## PA3529, Thioredoxin peroxidase in Pseudomonas aeruginosa [Q9HY81]

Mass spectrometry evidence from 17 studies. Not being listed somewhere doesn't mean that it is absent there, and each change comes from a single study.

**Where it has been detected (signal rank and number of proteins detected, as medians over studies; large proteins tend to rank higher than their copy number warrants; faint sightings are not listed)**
* cultured cells | #30 of 2800 (11 studies, middle half 14 to 58)
* intracellular in epithelial cells (Pseudomonas aeruginosa with Homo sapiens) | #110 of 4200 (1 study)
* cultured cells (Pseudomonas aeruginosa with Pseudomonas phage phiKZ) | #90 of 3000 (2 studies, 59 to 120)
* cultured cells (Pseudomonas aeruginosa with Pseudomonas phage WCHPA-P1) | #200 of 3400 (1 study)

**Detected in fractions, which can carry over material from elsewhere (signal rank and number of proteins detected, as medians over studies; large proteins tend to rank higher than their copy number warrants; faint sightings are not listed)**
* cultured cells, soluble fraction | #90 of 2200 (1 study)
* cultured cells, cell surface | #83 of 930 (1 study)
* cultured cells, culture medium | #100 of 590 (1 study)
* cultured cells, extracellular vesicles | #370 of 1800 (1 study)

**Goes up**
* Pseudomonas aeruginosa PAO1 cells | 10 µM D3 vs DMSO | 1.6-fold (n=4)

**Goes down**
* Pseudomonas aeruginosa clinical isolate LESB58 grown in cation-adjusted Mueller-Hinton broth | carbenicillin (4 h) vs untreated 4 h control | 1.7-fold (n=4)